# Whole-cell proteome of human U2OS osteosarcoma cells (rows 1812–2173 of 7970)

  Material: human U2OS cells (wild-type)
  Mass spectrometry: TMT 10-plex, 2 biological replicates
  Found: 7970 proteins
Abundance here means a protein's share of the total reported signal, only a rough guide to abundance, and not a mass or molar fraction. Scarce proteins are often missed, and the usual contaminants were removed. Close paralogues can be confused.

Gene,Protein,Share (ppm)
NUP58,Nucleoporin p58/p45,140
CAV1,Caveolin-1,140
BUB1B,Mitotic checkpoint serine/threonine-protein kinase BUB1 beta,140
MRPL38,Large ribosomal subunit protein mL38,140
EIF2B3,Translation initiation factor eIF2B subunit gamma,140
BOD1L1,Biorientation of chromosomes in cell division protein 1-like 1,140
PRIM1,DNA primase small subunit,140
RAP1A,Ras-related protein Rap-1A,140
CKMT1A,"Creatine kinase U-type, mitochondrial",140
PPA2,"Inorganic pyrophosphatase 2, mitochondrial",140
SEC16A,Protein transport protein Sec16A,140
FAM98B,Protein FAM98B,140
COL1A1,Collagen alpha-1(I) chain,140
YTHDF2,YTH domain-containing family protein 2,140
TRIM33,E3 ubiquitin-protein ligase TRIM33,140
RAP1GDS1,Rap1 GTPase-GDP dissociation stimulator 1,140
TIMM13,Mitochondrial import inner membrane translocase subunit Tim13,140
POLR2C,DNA-directed RNA polymerase II subunit RPB3,140
RPL18,Large ribosomal subunit protein eL18,140
PEPD,Xaa-Pro dipeptidase,140
DNAAF5,Dynein axonemal assembly factor 5,140
CHD1,Chromodomain-helicase-DNA-binding protein 1,140
UTP25,U3 small nucleolar RNA-associated protein 25 homolog,140
FAHD2A,"Oxaloacetate tautomerase FAHD2A, mitochondrial",140
NAA50,N-alpha-acetyltransferase 50,140
IVD,"Isovaleryl-CoA dehydrogenase, mitochondrial",140
H1-4,Histone H1.4,140
RPL34,Large ribosomal subunit protein eL34,140
SLC25A12,"Electrogenic aspartate/glutamate antiporter SLC25A12, mitochondrial",140
GTF3C3,General transcription factor 3C polypeptide 3,140
DBNL,Drebrin-like protein,140
OCIAD1,OCIA domain-containing protein 1,140
STK4,Serine/threonine-protein kinase 4,140
FARSA,Phenylalanine--tRNA ligase alpha subunit,140
PFKM,"ATP-dependent 6-phosphofructokinase, muscle type",140
EMG1,Ribosomal RNA small subunit methyltransferase NEP1,130
PRKCI,Protein kinase C iota type,130
HSD17B11,Estradiol 17-beta-dehydrogenase 11,130
YJU2,Splicing factor YJU2,130
CDC16,Cell division cycle protein 16 homolog,130
DNPEP,Aspartyl aminopeptidase,130
RBBP5,Retinoblastoma-binding protein 5,130
AKAP8,A-kinase anchor protein 8,130
IRF2BP2,Interferon regulatory factor 2-binding protein 2,130
PRKAR1A,cAMP-dependent protein kinase type I-alpha regulatory subunit,130
PTK2,Focal adhesion kinase 1,130
NCOA5,Nuclear receptor coactivator 5,130
BPTF,Nucleosome-remodeling factor subunit BPTF,130
FIP1L1,Pre-mRNA 3'-end-processing factor FIP1,130
ERLIN2,Erlin-2,130
GATAD2B,Transcriptional repressor p66-beta,130
RAB34,Ras-related protein Rab-34,130
TOPBP1,DNA topoisomerase 2-binding protein 1,130
ERLIN1,Erlin-1,130
ZNF598,E3 ubiquitin-protein ligase ZNF598,130
JPT2,Jupiter microtubule associated homolog 2,130
LRWD1,Leucine-rich repeat and WD repeat-containing protein 1,130
ANAPC7,Anaphase-promoting complex subunit 7,130
ECD,Protein ecdysoneless homolog,130
H2AX/H2AC1,Histone H2AX,130
PREPL,Prolyl endopeptidase-like,130
NENF,Neudesin,130
TIGAR,"Fructose-2,6-bisphosphatase TIGAR",130
CDCA2,Cell division cycle-associated protein 2,130
EED,Polycomb protein EED,130
CAPNS1,Calpain small subunit 1,130
MRPL17,Large ribosomal subunit protein bL17m,130
RIOX2,Ribosomal oxygenase 2,130
AKR7A2,Aflatoxin B1 aldehyde reductase member 2,130
STAG1,Cohesin subunit SA-1,130
SRP19,Signal recognition particle 19 kDa protein,130
ATP6AP1,V-type proton ATPase subunit S1,130
AGRN,Agrin,130
TUBG1/TUBG2,Tubulin gamma-1 chain,130
GLB1,Beta-galactosidase,130
GNL1,Guanine nucleotide-binding protein-like 1,130
IDH3G,"Isocitrate dehydrogenase [NAD] subunit gamma, mitochondrial",130
ARF4,ADP-ribosylation factor 4,130
MRPS31,Small ribosomal subunit protein mS31,130
NARS2,Asparaginyl-tRNA synthetase,130
SRP9,Signal recognition particle 9 kDa protein,130
USP36,Ubiquitin carboxyl-terminal hydrolase 36,130
DNAJA3,"DnaJ homolog subfamily A member 3, mitochondrial",130
EMC2,ER membrane protein complex subunit 2,130
BCAT2,"Branched-chain-amino-acid aminotransferase, mitochondrial",130
MIPEP,Mitochondrial intermediate peptidase,130
VAMP7,Vesicle-associated membrane protein 7,130
RPP40,Ribonuclease P protein subunit p40,130
OGFOD1,Prolyl 3-hydroxylase OGFOD1,130
TATDN1,Deoxyribonuclease TATDN1,130
CUL5,Cullin-5,130
ARHGAP1,Rho GTPase-activating protein 1,130
CSTF1,Cleavage stimulation factor subunit 1,130
GTPBP4,GTP-binding protein 4,130
MLH1,DNA mismatch repair protein Mlh1,130
TRIP10,Cdc42-interacting protein 4,130
NT5DC2,5'-nucleotidase domain-containing protein 2,130
SEC23A,Protein transport protein Sec23A,130
DNAJC2,DnaJ homolog subfamily C member 2,130
KPNA3,Importin subunit alpha-4,130
GNG12,Guanine nucleotide-binding protein G(I)/G(S)/G(O) subunit gamma-12,130
SNX2,Sorting nexin-2,130
PRKRA,Interferon-inducible double-stranded RNA-dependent protein kinase activator A,130
PPIL2,RING-type E3 ubiquitin-protein ligase PPIL2,130
CNPY2,Protein canopy homolog 2,130
GALE,UDP-glucose 4-epimerase,130
TAF15,TATA-binding protein-associated factor 2N,130
FSTL1,Follistatin-related protein 1,130
KLC1,Kinesin light chain 1,130
PRKCA,Protein kinase C alpha type,130
MAPK14,Mitogen-activated protein kinase 14,130
CDC73,Parafibromin,130
HP1BP3,Heterochromatin protein 1-binding protein 3,130
TUBGCP3,Gamma-tubulin complex component 3,130
ANKLE2,Ankyrin repeat and LEM domain-containing protein 2,130
CWC15,Spliceosome-associated protein CWC15 homolog,130
NKTR,NK-tumor recognition protein,130
RB1CC1,RB1-inducible coiled-coil protein 1,130
CARM1,Histone-arginine methyltransferase CARM1,130
DHX38,Pre-mRNA-splicing factor ATP-dependent RNA helicase PRP16,130
LRRC40,Leucine-rich repeat-containing protein 40,130
LAMP2,Lysosome-associated membrane glycoprotein 2,130
GNA13,Guanine nucleotide-binding protein subunit alpha-13,130
EHMT2,Histone-lysine N-methyltransferase EHMT2,130
RRP9,U3 small nucleolar RNA-interacting protein 2,130
MCCC1,"Methylcrotonoyl-CoA carboxylase subunit alpha, mitochondrial",130
CHMP4B,Charged multivesicular body protein 4b,130
DNAJB4,DnaJ homolog subfamily B member 4,130
COA7,Cytochrome c oxidase assembly factor 7,130
MTERF3,"Transcription termination factor 3, mitochondrial",130
PSMD7,26S proteasome non-ATPase regulatory subunit 7,130
RCN3,Reticulocalbin-3,130
WASHC5,WASH complex subunit 5,130
ALDH4A1,"Delta-1-pyrroline-5-carboxylate dehydrogenase, mitochondrial",130
POLR2J,DNA-directed RNA polymerase II subunit RPB11-a,130
UBE2C,Ubiquitin-conjugating enzyme E2 C,130
HACD3,Very-long-chain (3R)-3-hydroxyacyl-CoA dehydratase 3,130
CPS1,"Carbamoyl-phosphate synthase [ammonia], mitochondrial",130
RPS6KA1,Ribosomal protein S6 kinase alpha-1,130
CLPTM1,Putative lipid scramblase CLPTM1,130
SGTA,Small glutamine-rich tetratricopeptide repeat-containing protein alpha,130
LASP1,LIM and SH3 domain protein 1,130
PTMA,Prothymosin alpha,130
OS9,Protein OS-9,130
DHFR,Dihydrofolate reductase,130
NEXN,Nexilin,130
RBM5,RNA-binding protein 5,130
NAGA,Alpha-N-acetylgalactosaminidase,130
CLASP2,CLIP-associating protein 2,130
POLD3,DNA polymerase delta subunit 3,120
STAMBP,STAM-binding protein,120
SF3B4,Splicing factor 3B subunit 4,120
MTCH2,Mitochondrial carrier homolog 2,120
CHP1,Calcineurin B homologous protein 1,120
QRICH1,Transcriptional regulator QRICH1,120
TMEM33,Transmembrane protein 33,120
UBE4A,Ubiquitin conjugation factor E4 A,120
POLR1C,DNA-directed RNA polymerases I and III subunit RPAC1,120
ACTR10,Actin-related protein 10,120
ALDH3A2,Aldehyde dehydrogenase family 3 member A2,120
NRBP1,Nuclear receptor-binding protein,120
MED14,Mediator of RNA polymerase II transcription subunit 14,120
MIX23,Protein MIX23,120
RBM3,RNA-binding protein 3,120
INTS4,Integrator complex subunit 4,120
RPS14,Small ribosomal subunit protein uS11,120
PSMB6,Proteasome subunit beta type-6,120
CRK,Adapter molecule crk,120
SRSF10,Serine/arginine-rich splicing factor 10,120
NSA2,Ribosome biogenesis protein NSA2 homolog,120
TRIM32,E3 ubiquitin-protein ligase TRIM32,120
GAPVD1,GTPase-activating protein and VPS9 domain-containing protein 1,120
UBE2V2,Ubiquitin-conjugating enzyme E2 variant 2,120
SLC12A2,Solute carrier family 12 member 2,120
ATG3,Ubiquitin-like-conjugating enzyme ATG3,120
TRNT1,"CCA tRNA nucleotidyltransferase 1, mitochondrial",120
STXBP2,Syntaxin-binding protein 2,120
HDAC1,Histone deacetylase 1,120
DRG2,Developmentally-regulated GTP-binding protein 2,120
MRPS25,Small ribosomal subunit protein mS25,120
EIF2B2,Translation initiation factor eIF2B subunit beta,120
AK4,"Adenylate kinase 4, mitochondrial",120
CPSF4,Cleavage and polyadenylation specificity factor subunit 4,120
NF1,Neurofibromin,120
PCNP,PEST proteolytic signal-containing nuclear protein,120
DHX33,ATP-dependent RNA helicase DHX33,120
UBE2T,Ubiquitin-conjugating enzyme E2 T,120
DFFA,DNA fragmentation factor subunit alpha,120
NT5C3A,Cytosolic 5'-nucleotidase 3A,120
ABI1,Abl interactor 1,120
TTF2,Transcription termination factor 2,120
ADAM10,Disintegrin and metalloproteinase domain-containing protein 10,120
PSMD5,26S proteasome non-ATPase regulatory subunit 5,120
FKBP2,Peptidyl-prolyl cis-trans isomerase FKBP2,120
PFKL,"ATP-dependent 6-phosphofructokinase, liver type",120
PRKAA1,5'-AMP-activated protein kinase catalytic subunit alpha-1,120
SUCLA2,"Succinate--CoA ligase [ADP-forming] subunit beta, mitochondrial",120
MYCBP,c-Myc-binding protein,120
TMF1,TATA element modulatory factor,120
APRT,Adenine phosphoribosyltransferase,120
SNX5,Sorting nexin-5,120
COPS6,COP9 signalosome complex subunit 6,120
SURF6,Surfeit locus protein 6,120
MAP1S,Microtubule-associated protein 1S,120
RPL26/RPL26L1,Large ribosomal subunit protein uL24,120
KIFC1,Kinesin-like protein KIFC1,120
ITGA6,Integrin alpha-6,120
ZC3H13,Zinc finger CCCH domain-containing protein 13,120
NT5C2,Cytosolic purine 5'-nucleotidase,120
CTSL,Procathepsin L,120
TACC3,Transforming acidic coiled-coil-containing protein 3,120
INTS14,Integrator complex subunit 14,120
TPD52L2,Tumor protein D54,120
TMEM214,Transmembrane protein 214,120
PROCR,Endothelial protein C receptor,120
ARID1B,AT-rich interactive domain-containing protein 1B,120
MAT2B,Methionine adenosyltransferase 2 subunit beta,120
PPIL3,Peptidyl-prolyl cis-trans isomerase-like 3,120
NOP14,Nucleolar protein 14,120
GPHN,Gephyrin,120
GLYR1,Cytokine-like nuclear factor N-PAC,120
EMD,Emerin,120
MAP3K20,Mitogen-activated protein kinase kinase kinase 20,120
PAK1IP1,p21-activated protein kinase-interacting protein 1,120
PPM1A,Protein phosphatase 1A,120
NDUFB9,NADH dehydrogenase [ubiquinone] 1 beta subcomplex subunit 9,120
USP48,Ubiquitin carboxyl-terminal hydrolase 48,120
EIF2B5,Translation initiation factor eIF2B subunit epsilon,120
NF2,Merlin,120
NOP53,Ribosome biogenesis protein NOP53,120
TMEM87A,Transmembrane protein 87A,120
NEDD4L,E3 ubiquitin-protein ligase NEDD4-like,120
SCARB2,Lysosome membrane protein 2,120
MKI67,Proliferation marker protein Ki-67,120
PRIM2,DNA primase large subunit,120
ABCF3,ATP-binding cassette sub-family F member 3,120
PACSIN2,Protein kinase C and casein kinase substrate in neurons protein 2,120
USP24,Ubiquitin carboxyl-terminal hydrolase 24,120
GALNT7,N-acetylgalactosaminyltransferase 7,120
CMPK1,UMP-CMP kinase,120
BRD1,Bromodomain-containing protein 1,120
PIGS,GPI-anchor transamidase component PIGS,120
CDH2,Cadherin-2,120
CEP170,Centrosomal protein of 170 kDa,120
MTPN,Myotrophin,120
CMSS1,Protein CMSS1,120
POLE,DNA polymerase epsilon catalytic subunit A,120
PLK1,Serine/threonine-protein kinase PLK1,120
GATAD2A,Transcriptional repressor p66-alpha,120
TM9SF4,Transmembrane 9 superfamily member 4,120
HBS1L,HBS1-like protein,120
GBE1,"1,4-alpha-glucan-branching enzyme",120
FAM50A,Protein FAM50A,120
IKBKG,NF-kappa-B essential modulator,120
CLPP,"ATP-dependent Clp protease proteolytic subunit, mitochondrial",120
ARHGEF2,Rho guanine nucleotide exchange factor 2,120
EP300,Histone acetyltransferase p300,120
IPO11,Importin-11,120
NCAM1,Neural cell adhesion molecule 1,120
EZH2,Histone-lysine N-methyltransferase EZH2,120
SMARCD2,SWI/SNF-related matrix-associated actin-dependent regulator of chromatin subfamily D member 2,120
ALDH1L2,Mitochondrial 10-formyltetrahydrofolate dehydrogenase,120
PRRC1,Protein PRRC1,120
TASOR,Protein TASOR,120
MON2,Protein MON2 homolog,120
TFB2M,"Dimethyladenosine transferase 2, mitochondrial",120
SLC4A1AP,Kanadaptin,120
ZMYND8,MYND-type zinc finger-containing chromatin reader ZMYND8,120
UROD,Uroporphyrinogen decarboxylase,120
APP,Amyloid-beta precursor protein,120
PDCD5,Programmed cell death protein 5,120
CUX1,Homeobox protein cut-like 1,120
RPL8,Large ribosomal subunit protein uL2,120
MAOA,Amine oxidase [flavin-containing] A,120
TOE1,Target of EGR1 protein 1,120
MRPL19,Large ribosomal subunit protein bL19m,120
DCK,Deoxycytidine kinase,120
ANKFY1,Rabankyrin-5,120
PDE12,"2',5'-phosphodiesterase 12",120
PUM1,Pumilio homolog 1,120
ILK,Scaffold protein ILK,120
CYRIB,CYFIP-related Rac1 interactor B,120
MPP7,MAGUK p55 subfamily member 7,120
THOC6,THO complex subunit 6,120
EIF1,Eukaryotic translation initiation factor 1,120
LNPEP,Leucyl-cystinyl aminopeptidase,120
MTCH1,Mitochondrial carrier homolog 1,120
DIS3,Exosome complex exonuclease RRP44,120
PUS1,Pseudouridylate synthase 1 homolog,120
PMM2,Phosphomannomutase 2,120
C8orf82,UPF0598 protein C8orf82,110
SENP1,Sentrin-specific protease 1,110
OXSR1,Serine/threonine-protein kinase OSR1,110
NIBAN2,Protein Niban 2,110
MTX1,Metaxin-1,110
SRSF11,Serine/arginine-rich splicing factor 11,110
POLR1E,DNA-directed RNA polymerase I subunit RPA49,110
OSBPL9,Oxysterol-binding protein-related protein 9,110
COMMD3,COMM domain-containing protein 3,110
RPL27A,Large ribosomal subunit protein uL15,110
MBNL1,Muscleblind-like protein 1,110
INPPL1,"Phosphatidylinositol 3,4,5-trisphosphate 5-phosphatase 2",110
ISY1,Pre-mRNA-splicing factor ISY1 homolog,110
STRBP,Spermatid perinuclear RNA-binding protein,110
POGLUT1,Protein O-glucosyltransferase 1,110
APPL1,DCC-interacting protein 13-alpha,110
UBR2,E3 ubiquitin-protein ligase UBR2,110
PYCR2,Pyrroline-5-carboxylate reductase 2,110
KDM3B,Lysine-specific demethylase 3B,110
YES1,Tyrosine-protein kinase Yes,110
IFI16,Gamma-interferon-inducible protein 16,110
ZNF148,Zinc finger protein 148,110
SH3KBP1,SH3 domain-containing kinase-binding protein 1,110
EXOC1,Exocyst complex component 1,110
JPT1,Jupiter microtubule associated homolog 1,110
EARS2,"Nondiscriminating glutamyl-tRNA synthetase EARS2, mitochondrial",110
SWAP70,Switch-associated protein 70,110
DRAP1,Dr1-associated corepressor,110
TUBGCP2,Gamma-tubulin complex component 2,110
RCL1,RNA 3'-terminal phosphate cyclase-like protein,110
MGA,MAX gene-associated protein,110
LBR,Delta(14)-sterol reductase LBR,110
ERI3,ERI1 exoribonuclease 3,110
WDR18,WD repeat-containing protein 18,110
CIP2A,Protein CIP2A,110
NUDT9,"ADP-ribose pyrophosphatase, mitochondrial",110
GUF1,"Translation factor GUF1, mitochondrial",110
ARFGEF2,Brefeldin A-inhibited guanine nucleotide-exchange protein 2,110
LYAR,Cell growth-regulating nucleolar protein,110
NUFIP2,FMR1-interacting protein NUFIP2,110
PDCD6,Programmed cell death protein 6,110
DSTN,Destrin,110
TOM1,Target of Myb1 membrane trafficking protein,110
ADRM1,Proteasomal ubiquitin receptor ADRM1,110
CCNB1,G2/mitotic-specific cyclin-B1,110
FAM136A,Protein FAM136A,110
USP19,Ubiquitin carboxyl-terminal hydrolase 19,110
SEL1L,Protein sel-1 homolog 1,110
NAE1,NEDD8-activating enzyme E1 regulatory subunit,110
KDM2A,Lysine-specific demethylase 2A,110
LYPLA2,Acyl-protein thioesterase 2,110
TBC1D15,TBC1 domain family member 15,110
NDC1,Nucleoporin NDC1,110
CCDC12,Coiled-coil domain-containing protein 12,110
SETD2,Histone-lysine N-methyltransferase SETD2,110
JMJD1C,Probable JmjC domain-containing histone demethylation protein 2C,110
ACAT2,"Acetyl-CoA acetyltransferase, cytosolic",110
SMG1,Serine/threonine-protein kinase SMG1,110
SMG8,Nonsense-mediated mRNA decay factor SMG8,110
THUMPD1,THUMP domain-containing protein 1,110
ZMYM2,Zinc finger MYM-type protein 2,110
GTF2F1,General transcription factor IIF subunit 1,110
NHLRC2,NHL repeat-containing protein 2,110
CWF19L1,CWF19-like protein 1,110
CDC23,Cell division cycle protein 23 homolog,110
BLVRA,Biliverdin reductase A,110
SOD2,"Superoxide dismutase [Mn], mitochondrial",110
SPC25,Kinetochore protein Spc25,110
HSPA12A,Heat shock 70 kDa protein 12A,110
KIN,DNA/RNA-binding protein KIN17,110
KIAA1671,Uncharacterized protein KIAA1671,110
KAT7,Histone acetyltransferase KAT7,110